TANC2 (Tetratricopeptide repeat, ankyrin repeat and coiled-coil containing 2) in Sus scrofa

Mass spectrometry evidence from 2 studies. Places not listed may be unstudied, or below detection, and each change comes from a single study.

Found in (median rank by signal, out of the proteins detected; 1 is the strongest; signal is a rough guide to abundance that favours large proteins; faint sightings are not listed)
- caudate nucleus | no. 2300 of 5100 (1 study)
- cerebral cortex | no. 2800 of 4600 (1 study)
- pituitary gland | no. 3500 of 6400 (1 study)